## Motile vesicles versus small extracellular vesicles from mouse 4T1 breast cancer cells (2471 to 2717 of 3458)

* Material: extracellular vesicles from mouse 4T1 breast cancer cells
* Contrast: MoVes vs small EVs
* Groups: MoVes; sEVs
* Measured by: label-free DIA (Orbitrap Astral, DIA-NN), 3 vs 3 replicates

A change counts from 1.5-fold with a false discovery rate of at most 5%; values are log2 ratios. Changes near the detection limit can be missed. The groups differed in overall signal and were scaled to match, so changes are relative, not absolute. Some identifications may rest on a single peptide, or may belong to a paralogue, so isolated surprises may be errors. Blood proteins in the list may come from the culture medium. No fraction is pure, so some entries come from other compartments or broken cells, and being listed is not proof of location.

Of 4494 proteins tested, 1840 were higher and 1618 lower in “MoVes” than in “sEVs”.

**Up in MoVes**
* Enoph1 Enolase-phosphatase E1	+2.0, 3/3 agree, q=1e-05
* B3gat3 Galactosylgalactosylxylosylprotein 3-beta-glucuronosyltransferase 3	+2.0, 3/3 agree, q=1e-05
* Mcfd2 Multiple coagulation factor deficiency protein 2 homolog	+2.0, 3/3 agree, q=0.002
* Cbr4 3-oxoacyl-[acyl-carrier-protein] reductase	+2.0, 2/2 agree, q=0.0007
* Preb Guanine nucleotide-exchange factor SEC12	+2.0, 3/3 agree, q=2e-05
* Lcp1 Plastin-2	+1.9, 3/3 agree, q=2e-07
* Nup50 Nuclear pore complex protein Nup50	+1.9, 2/2 agree, q=0.0005
* Cyb5r3 NADH-cytochrome b5 reductase 3	+1.9, 3/3 agree, q=2e-07
* Slc33a1 Acetyl-coenzyme A transporter 1	+1.9, 3/3 agree, q=0.0002
* Ap2b1 AP-2 complex subunit beta	+1.9, 3/3 agree, q=8e-08
* Tmem138 Transmembrane protein 138	+1.9, 3/3 agree, q=6e-05
* Sacm1l Phosphatidylinositol-3-phosphatase SAC1	+1.9, 3/3 agree, q=2e-06
* Mndal Myeloid cell nuclear differentiation antigen-like protein	+1.9, 2/2 agree, q=0.004
* Acp2 Lysosomal acid phosphatase	+1.9, 3/3 agree, q=5e-07
* Arhgdia Rho GDP-dissociation inhibitor 1	+1.9, 3/3 agree, q=1e-06
* Col16a1 Collagen alpha-1(XVI) chain	+1.9, 3/3 agree, q=1e-05
* B2m Beta-2-microglobulin	+1.9, 3/3 agree, q=0.002
* Qsox1 Sulfhydryl oxidase 1	+1.9, 3/3 agree, q=5e-06
* Pcmt1 Protein-L-isoaspartate(D-aspartate) O-methyltransferase	+1.9, 3/3 agree, q=7e-06
* Kpna3 Importin subunit alpha-4	+1.9, 3/3 agree, q=9e-06
* Slco2a1 Solute carrier organic anion transporter family member 2A1	+1.9, 3/3 agree, q=2e-07
* Adam9 Disintegrin and metalloproteinase domain-containing protein 9	+1.9, 3/3 agree, q=3e-07
* Igfbp4 Insulin-like growth factor-binding protein 4	+1.9, 3/3 agree, q=0.0004
* Slc11a2 Natural resistance-associated macrophage protein 2	+1.9, 3/3 agree, q=1e-05
* Trpm7 Transient receptor potential cation channel subfamily M member 7	+1.9, 3/3 agree, q=0.0001
* Clstn1 Calsyntenin-1	+1.9, 3/3 agree, q=2e-06
* Tmem214 Transmembrane protein 214	+1.9, 3/3 agree, q=2e-05
* Arhgap26 Rho GTPase-activating protein 26	+1.9, 2/2 agree, q=0.002
* Mgat4b Alpha-1,3-mannosyl-glycoprotein 4-beta-N-acetylglucosaminyltransferase B	+1.9, 3/3 agree, q=3e-06
* Csf1r Macrophage colony-stimulating factor 1 receptor	+1.9, 3/3 agree, q=0.0005
* Pdlim2 PDZ and LIM domain protein 2	+1.9, 3/3 agree, q=0.0001
* Tmem185b Transmembrane protein 185B	+1.9, 3/3 agree, q=0.0003
* Slc39a4 Zinc transporter ZIP4	+1.9, 3/3 agree, q=0.0001
* Prss22 Brain-specific serine protease 4	+1.9, 3/3 agree, q=5e-06
* Rfc1 Replication factor C subunit 1	+1.9, 2/2 agree, q=0.0004
* Slc35c2 Solute carrier family 35 member C2	+1.9, 3/3 agree, q=0.03
* Trmt2a tRNA (uracil-5-)-methyltransferase homolog A	+1.9, 2/2 agree, q=0.03
* Slc30a1 Proton-coupled zinc antiporter SLC30A1	+1.8, 3/3 agree, q=2e-05
* Pomgnt2 Protein O-linked-mannose beta-1,4-N-acetylglucosaminyltransferase 2	+1.8, 3/3 agree, q=0.0001
* Fpgs Folylpolyglutamate synthase, mitochondrial	+1.8, 3/3 agree, q=0.002
* Sptbn1 Spectrin beta chain, non-erythrocytic 1	+1.8, 3/3 agree, q=2e-06
* Clec2d C-type lectin domain family 2 member D	+1.8, 3/3 agree, q=0.0002
* Cgn Cingulin	+1.8, 3/3 agree, q=7e-05
* Slc36a1 Proton-coupled amino acid transporter 1	+1.8, 3/3 agree, q=6e-05
* Tmem62 Transmembrane protein 62	+1.8, 3/3 agree, q=0.0007
* Tsn Translin	+1.8, 3/3 agree, q=1e-05
* Tmem165 Putative divalent cation/proton antiporter TMEM165	+1.8, 3/3 agree, q=5e-06
* Slc66a3 Solute carrier family 66 member 3	+1.8, 3/3 agree, q=0.0006
* Slc38a7 Sodium-coupled neutral amino acid transporter 7	+1.8, 3/3 agree, q=3e-05
* Slc12a6 Solute carrier family 12 member 6	+1.8, 3/3 agree, q=0.0008
* Hsd17b7 3-keto-steroid reductase/17-beta-hydroxysteroid dehydrogenase 7	+1.8, 3/3 agree, q=0.001
* Kyat1 Kynurenine--oxoglutarate transaminase 1	+1.8, 2/2 agree, q=0.009
* Slc25a17 Peroxisomal membrane protein PMP34	+1.8, 3/3 agree, q=0.008
* Ldah Lipid droplet-associated hydrolase	+1.8, 3/3 agree, q=0.004
* Ptgs1 Prostaglandin G/H synthase 1	+1.8, 3/3 agree, q=3e-06
* Stx5 Syntaxin-5	+1.8, 3/3 agree, q=0.0003
* Itgb1 Integrin beta-1	+1.8, 3/3 agree, q=5e-08
* Ecsit Evolutionarily conserved signaling intermediate in Toll pathway, mitochondrial	+1.8, 3/3 agree, q=0.04
* Mia2 Melanoma inhibitory activity protein 2	+1.8, 2/2 agree, q=0.03
* Tap1 Antigen peptide transporter 1	+1.8, 3/3 agree, q=0.0004
* Dhrs1 Dehydrogenase/reductase SDR family member 1	+1.8, 3/3 agree, q=0.0001
* Ggct Gamma-glutamylcyclotransferase	+1.8, 3/3 agree, q=0.0008
* Rwdd1 RWD domain-containing protein 1	+1.8, 3/3 agree, q=0.0001
* Spryd7 SPRY domain-containing protein 7	+1.7, 3/3 agree, q=6e-05
* Itga3 Integrin alpha-3	+1.7, 3/3 agree, q=6e-08
* Map7 Ensconsin	+1.7, 3/3 agree, q=0.001
* Fdps Farnesyl pyrophosphate synthase	+1.7, 3/3 agree, q=7e-07
* Enpp5 Ectonucleotide pyrophosphatase/phosphodiesterase family member 5	+1.7, 3/3 agree, q=6e-06
* Pttg1ip Pituitary tumor-transforming gene 1 protein-interacting protein	+1.7, 3/3 agree, q=2e-06
* Serpina3k Serine protease inhibitor A3K	+1.7, 3/3 agree, q=3e-05
* Lta4h Leukotriene A-4 hydrolase	+1.7, 3/3 agree, q=5e-06
* Itgb6 Integrin beta-6	+1.7, 3/3 agree, q=4e-07
* Pik3r1 Phosphatidylinositol 3-kinase regulatory subunit alpha	+1.7, 2/2 agree, q=0.007
* Cyb5r4 Cytochrome b5 reductase 4	+1.7, 3/3 agree, q=0.0003
* Cpe Carboxypeptidase E	+1.7, 3/3 agree, q=9e-06
* Ptprj Receptor-type tyrosine-protein phosphatase eta	+1.7, 3/3 agree, q=5e-05
* Bpnt1 3'(2'),5'-bisphosphate nucleotidase 1	+1.7, 3/3 agree, q=3e-05
* Gla Alpha-galactosidase A	+1.7, 3/3 agree, q=3e-05
* Tor4a Torsin-4A	+1.7, 3/3 agree, q=0.001
* Chst12 Carbohydrate sulfotransferase 12	+1.7, 3/3 agree, q=0.0007
* Fhit Bis(5'-adenosyl)-triphosphatase	+1.7, 3/3 agree, q=3e-05
* Cpped1 Serine/threonine-protein phosphatase CPPED1	+1.7, 3/3 agree, q=0.002
* Podxl Podocalyxin	+1.7, 3/3 agree, q=6e-07
* St3gal4 CMP-N-acetylneuraminate-beta-galactosamide-alpha-2,3-sialyltransferase 4	+1.7, 3/3 agree, q=1e-06
* Stk11ip Serine/threonine-protein kinase 11-interacting protein	+1.7, 3/3 agree, q=0.002
* Hdhd2 Haloacid dehalogenase-like hydrolase domain-containing protein 2	+1.7, 3/3 agree, q=0.002
* Hddc2 5'-deoxynucleotidase HDDC2	+1.7, 3/3 agree, q=8e-05
* Lrrc59 Leucine-rich repeat-containing protein 59	+1.7, 3/3 agree, q=0.0002
* Ide Insulin-degrading enzyme	+1.7, 3/3 agree, q=1e-07
* Pclaf PCNA-associated factor	+1.7, 3/3 agree, q=0.002
* Pawr PRKC apoptosis WT1 regulator protein	+1.7, 3/3 agree, q=0.0001
* Kctd12 BTB/POZ domain-containing protein KCTD12	+1.7, 3/3 agree, q=0.0005
* Rtn3 Reticulon-3	+1.7, 3/3 agree, q=0.0002
* Lamb1 Laminin subunit beta-1	+1.7, 3/3 agree, q=2e-07
* Ano9 Anoctamin-9	+1.7, 3/3 agree, q=0.007
* Slc7a5 Large neutral amino acids transporter small subunit 1	+1.7, 3/3 agree, q=5e-06
* Fkrp Ribitol 5-phosphate transferase FKRP	+1.7, 3/3 agree, q=0.0001
* Pithd1 PITH domain-containing protein 1	+1.7, 3/3 agree, q=0.0009
* Alg2 Alpha-1,3/1,6-mannosyltransferase ALG2	+1.7, 3/3 agree, q=0.02
* Ddt D-dopachrome decarboxylase	+1.6, 3/3 agree, q=3e-05
* B4galt4 Beta-1,4-galactosyltransferase 4	+1.6, 3/3 agree, q=0.0001
* Pnp Purine nucleoside phosphorylase	+1.6, 3/3 agree, q=4e-06
* B4gat1 Beta-1,4-glucuronyltransferase 1	+1.6, 3/3 agree, q=4e-05
* Tsc22d4 TSC22 domain family protein 4	+1.6, 2/2 agree, q=0.002
* Mboat7 Membrane-bound acylglycerophosphatidylinositol O-acyltransferase MBOAT7	+1.6, 3/3 agree, q=0.009
* Kif2c Kinesin-like protein KIF2C	+1.6, 3/3 agree, q=0.0007
* Me1 NADP-dependent malic enzyme	+1.6, 3/3 agree, q=5e-05
* Arsg Arylsulfatase G	+1.6, 3/3 agree, q=0.002
* Ece1 Endothelin-converting enzyme 1	+1.6, 3/3 agree, q=7e-07
* Cstb Cystatin-B	+1.6, 3/3 agree, q=4e-05
* Daglb Diacylglycerol lipase-beta	+1.6, 3/3 agree, q=0.0007
* Q91V76 Ester hydrolase C11orf54 homolog	+1.6, 3/3 agree, q=7e-05
* Clcn5 H(+)/Cl(-) exchange transporter 5	+1.6, 3/3 agree, q=0.0001
* Rmnd1 Required for meiotic nuclear division protein 1 homolog	+1.6, 3/3 agree, q=0.008
* Eng Endoglin	+1.6, 3/3 agree, q=3e-07
* Vps11 Vacuolar protein sorting-associated protein 11 homolog	+1.6, 3/3 agree, q=0.0005
* Acta1 Actin, alpha skeletal muscle	+1.6, 3/3 agree, q=0.004
* Ext2 Exostosin-2	+1.6, 3/3 agree, q=5e-06
* Spp1 Osteopontin	+1.6, 3/3 agree, q=0.004
* Msn Moesin	+1.6, 3/3 agree, q=2e-07
* Cgnl1 Cingulin-like protein 1	+1.6, 3/3 agree, q=0.001
* Paox Peroxisomal N(1)-acetyl-spermine/spermidine oxidase	+1.6, 3/3 agree, q=9e-06
* Capza1 F-actin-capping protein subunit alpha-1	+1.6, 3/3 agree, q=3e-07

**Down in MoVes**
* Osbpl9 Oxysterol-binding protein-related protein 9	-1.2, 3/3 agree, q=0.008
* Slc39a10 Zinc transporter ZIP10	-1.2, 3/3 agree, q=7e-06
* Rab32 Ras-related protein Rab-32	-1.2, 3/3 agree, q=2e-05
* Nudt16l1 Tudor-interacting repair regulator protein	-1.2, 3/3 agree, q=0.0004
* Rhoa Transforming protein RhoA	-1.2, 3/3 agree, q=7e-06
* Commd7 COMM domain-containing protein 7	-1.2, 2/2 agree, q=0.02
* Lrch3 DISP complex protein LRCH3	-1.2, 3/3 agree, q=0.009
* Phldb2 Pleckstrin homology-like domain family B member 2	-1.2, 2/2 agree, q=0.03
* Smchd1 Structural maintenance of chromosomes flexible hinge domain-containing protein 1	-1.2, 2/2 agree, q=0.02
* Mmp13 Collagenase 3	-1.2, 3/3 agree, q=0.005
* Tnfaip1 BTB/POZ domain-containing adapter for CUL3-mediated RhoA degradation protein 2	-1.2, 2/2 agree, q=0.05
* Rbbp5 Retinoblastoma-binding protein 5	-1.2, 2/2 agree, q=0.01
* Kctd9 BTB/POZ domain-containing protein KCTD9	-1.2, 2/2 agree, q=0.03
* Ctdspl CTD small phosphatase-like protein	-1.2, 3/3 agree, q=0.001
* Epha1 Ephrin type-A receptor 1	-1.2, 3/3 agree, q=0.03
* Ahcyl1 S-adenosylhomocysteine hydrolase-like protein 1	-1.2, 3/3 agree, q=5e-05
* Eno1 Alpha-enolase	-1.2, 3/3 agree, q=3e-06
* Rab9a Ras-related protein Rab-9A	-1.2, 3/3 agree, q=5e-05
* Gpr39 G-protein coupled receptor 39	-1.2, 3/3 agree, q=0.0009
* Spr Sepiapterin reductase	-1.2, 3/3 agree, q=0.001
* Epn1 Epsin-1	-1.2, 3/3 agree, q=0.01
* Pxk PX domain-containing protein kinase-like protein	-1.2, 3/3 agree, q=0.006
* Tnip1 TNFAIP3-interacting protein 1	-1.2, 3/3 agree, q=0.003
* Fam98b Protein FAM98B	-1.2, 2/2 agree, q=0.0009
* Myo18a Unconventional myosin-XVIIIa	-1.2, 3/3 agree, q=0.005
* Hk2 Hexokinase-2	-1.2, 3/3 agree, q=0.0004
* Csad Cysteine sulfinic acid decarboxylase	-1.2, 2/2 agree, q=0.04
* Pacs1 Phosphofurin acidic cluster sorting protein 1	-1.2, 3/3 agree, q=0.007
* Ube3c Ubiquitin-protein ligase E3C	-1.2, 3/3 agree, q=0.005
* Lsm2 U6 snRNA-associated Sm-like protein LSm2	-1.2, 3/3 agree, q=0.009
* Ppp2r5a Serine/threonine-protein phosphatase 2A 56 kDa regulatory subunit alpha isoform	-1.2, 3/3 agree, q=0.004
* Steap3 Metalloreductase STEAP3	-1.2, 3/3 agree, q=0.0004
* Plaa Phospholipase A-2-activating protein	-1.2, 3/3 agree, q=0.0002
* Gtf2i General transcription factor II-I	-1.2, 3/3 agree, q=0.03
* Tbcd Tubulin-specific chaperone D	-1.2, 2/2 agree, q=0.007
* Fyn Tyrosine-protein kinase Fyn	-1.2, 3/3 agree, q=0.0004
* Atg4b Cysteine protease ATG4B	-1.2, 3/3 agree, q=0.03
* Dctn3 Dynactin subunit 3	-1.2, 3/3 agree, q=0.01
* Tns3 Tensin-3	-1.2, 3/3 agree, q=4e-05
* Tln2 Talin-2	-1.2, 3/3 agree, q=0.003
* Ppp1cc Serine/threonine-protein phosphatase PP1-gamma catalytic subunit	-1.2, 3/3 agree, q=9e-05
* Lrp6 Low-density lipoprotein receptor-related protein 6	-1.2, 3/3 agree, q=0.001
* Ppp2r5e Serine/threonine-protein phosphatase 2A 56 kDa regulatory subunit epsilon isoform	-1.2, 3/3 agree, q=0.0007
* Tmem176b Transmembrane protein 176B	-1.2, 3/3 agree, q=3e-05
* Slc39a6 Zinc transporter ZIP6	-1.2, 3/3 agree, q=0.0003
* Rhobtb3 Rho-related BTB domain-containing protein 3	-1.2, 3/3 agree, q=5e-05
* Acp1 Low molecular weight phosphotyrosine protein phosphatase	-1.2, 3/3 agree, q=2e-05
* Snx17 Sorting nexin-17	-1.2, 3/3 agree, q=0.0003
* Ppp1ca Serine/threonine-protein phosphatase PP1-alpha catalytic subunit	-1.2, 3/3 agree, q=5e-05
* Bcam Basal cell adhesion molecule	-1.2, 3/3 agree, q=0.03
* Washc2 WASH complex subunit 2	-1.2, 3/3 agree, q=0.004
* Nme7 Nucleoside diphosphate kinase homolog 7	-1.2, 3/3 agree, q=0.04
* Trim16 Tripartite motif-containing protein 16	-1.2, 3/3 agree, q=0.002
* Asap2 Arf-GAP with SH3 domain, ANK repeat and PH domain-containing protein 2	-1.2, 3/3 agree, q=0.0005
* Spg21 Maspardin	-1.2, 3/3 agree, q=0.0009
* Ctr9 RNA polymerase-associated protein CTR9 homolog	-1.2, 3/3 agree, q=0.03
* Clta Clathrin light chain A	-1.2, 3/3 agree, q=0.02
* Sf3b5 Splicing factor 3B subunit 5	-1.2, 3/3 agree, q=0.01
* Septin9 Septin-9	-1.2, 3/3 agree, q=2e-05
* Setd6 N-lysine methyltransferase SETD6	-1.1, 2/2 agree, q=0.003
* Pik3c2a Phosphatidylinositol 4-phosphate 3-kinase C2 domain-containing subunit alpha	-1.1, 3/3 agree, q=0.001
* Adcy7 Adenylate cyclase type 7	-1.1, 3/3 agree, q=0.0001
* Dhx36 ATP-dependent DNA/RNA helicase DHX36	-1.1, 2/2 agree, q=0.02
* Hectd1 E3 ubiquitin-protein ligase HECTD1	-1.1, 3/3 agree, q=0.0002
* Wdr44 WD repeat-containing protein 44	-1.1, 3/3 agree, q=0.02
* Neurl3 E3 ubiquitin-protein ligase NEURL3	-1.1, 3/3 agree, q=0.0006
* Ctu2 Cytoplasmic tRNA 2-thiolation protein 2	-1.1, 3/3 agree, q=0.04
* Dip2a Disco-interacting protein 2 homolog A	-1.1, 3/3 agree, q=0.0003
* Dcaf8 DDB1- and CUL4-associated factor 8	-1.1, 3/3 agree, q=0.0005
* Cmpk2 UMP-CMP kinase 2, mitochondrial	-1.1, 2/2 agree, q=0.003
* Kif1c Kinesin-like protein KIF1C	-1.1, 2/2 agree, q=0.04
* Hip1 Huntingtin-interacting protein 1	-1.1, 3/3 agree, q=0.002
* Eef1b Elongation factor 1-beta	-1.1, 3/3 agree, q=8e-06
* Adprh ADP-ribosylhydrolase ARH1	-1.1, 3/3 agree, q=0.0007
* Rab3gap1 Rab3 GTPase-activating protein catalytic subunit	-1.1, 3/3 agree, q=0.002
* Kif2a Kinesin-like protein KIF2A	-1.1, 3/3 agree, q=0.001
* Heatr3 HEAT repeat-containing protein 3	-1.1, 3/3 agree, q=0.02
* Tiprl TIP41-like protein	-1.1, 3/3 agree, q=0.002
* Ppih Peptidyl-prolyl cis-trans isomerase H	-1.1, 2/2 agree, q=0.02
* Tnfrsf10b Tumor necrosis factor receptor superfamily member 10B	-1.1, 3/3 agree, q=0.001
* Tars1 Threonine--tRNA ligase 1, cytoplasmic	-1.1, 3/3 agree, q=7e-05
* Sec23a Protein transport protein Sec23A	-1.1, 3/3 agree, q=0.0002
* Ctdsp1 Carboxy-terminal domain RNA polymerase II polypeptide A small phosphatase 1	-1.1, 3/3 agree, q=5e-05
* Rbpj Recombining binding protein suppressor of hairless	-1.1, 3/3 agree, q=0.02
* Dcps m7GpppX diphosphatase	-1.1, 3/3 agree, q=0.003
* Isy1 Pre-mRNA-splicing factor ISY1 homolog	-1.1, 2/2 agree, q=0.004
* Dbn1 Drebrin	-1.1, 3/3 agree, q=0.03
* Paics Bifunctional phosphoribosylaminoimidazole carboxylase/phosphoribosylaminoimidazole succinocarboxamide synthetase	-1.1, 3/3 agree, q=3e-05
* Urah 5-hydroxyisourate hydrolase	-1.1, 2/2 agree, q=0.02
* Snx6 Sorting nexin-6	-1.1, 3/3 agree, q=0.01
* Itga7 Integrin alpha-7	-1.1, 3/3 agree, q=5e-05
* Slc5a3 Sodium/myo-inositol cotransporter	-1.1, 3/3 agree, q=2e-05
* Rasa3 Ras GTPase-activating protein 3	-1.1, 3/3 agree, q=8e-05
* Abcc3 ATP-binding cassette sub-family C member 3	-1.1, 3/3 agree, q=0.01
* Mpp7 MAGUK p55 subfamily member 7	-1.1, 3/3 agree, q=0.01
* Llgl1 Lethal(2) giant larvae protein homolog 1	-1.1, 3/3 agree, q=6e-05
* Nle1 Notchless protein homolog 1	-1.1, 2/2 agree, q=0.005
* Dynlt1 Dynein light chain Tctex-type 1	-1.1, 2/2 agree, q=0.007
* Gsdmd Gasdermin-D	-1.1, 3/3 agree, q=0.008
* Stxbp2 Syntaxin-binding protein 2	-1.1, 3/3 agree, q=0.0005
* Vti1a Vesicle transport through interaction with t-SNAREs homolog 1A	-1.1, 3/3 agree, q=0.006
* U2af1 Splicing factor U2AF 35 kDa subunit	-1.1, 2/2 agree, q=0.03
* Triobp TRIO and F-actin-binding protein	-1.1, 3/3 agree, q=0.003
* Scfd1 Sec1 family domain-containing protein 1	-1.1, 3/3 agree, q=0.05
* Col12a1 Collagen alpha-1(XII) chain	-1.1, 3/3 agree, q=0.0002
* Dynll1 Dynein light chain 1, cytoplasmic	-1.1, 3/3 agree, q=0.006
* Dhfr Dihydrofolate reductase	-1.1, 3/3 agree, q=0.006
* Tom1l2 TOM1-like protein 2	-1.1, 3/3 agree, q=0.0009
* Syncrip Heterogeneous nuclear ribonucleoprotein Q	-1.1, 3/3 agree, q=5e-06
* Tuba3a Tubulin alpha-3 chain	-1.1, 3/3 agree, q=0.002
* Plrg1 Pleiotropic regulator 1	-1.1, 3/3 agree, q=0.0003
* Atp9b Probable phospholipid-transporting ATPase IIB	-1.1, 3/3 agree, q=0.006
* Adrm1 Proteasomal ubiquitin receptor ADRM1	-1.1, 3/3 agree, q=0.002
* Wdr12 Ribosome biogenesis protein WDR12	-1.1, 3/3 agree, q=0.004
* H60b Histocompatibility antigen 60b	-1.1, 3/3 agree, q=0.0005
* Cul2 Cullin-2	-1.1, 3/3 agree, q=0.03
* Vps26b Vacuolar protein sorting-associated protein 26B	-1.1, 3/3 agree, q=0.003
* Tnc Tenascin	-1.1, 3/3 agree, q=8e-05
* Lrrc57 Leucine-rich repeat-containing protein 57	-1.1, 3/3 agree, q=8e-05
* Yipf2 Protein YIPF2	-1.1, 2/2 agree, q=0.01
* St13 Hsc70-interacting protein	-1.1, 3/3 agree, q=4e-06
* Mtmr2 Phosphatidylinositol-3,5-bisphosphate 3-phosphatase MTMR2	-1.1, 3/3 agree, q=0.0002
* Ikbkb Inhibitor of nuclear factor kappa-B kinase subunit beta	-1.1, 2/2 agree, q=0.009
* Akt3 RAC-gamma serine/threonine-protein kinase	-1.1, 3/3 agree, q=0.009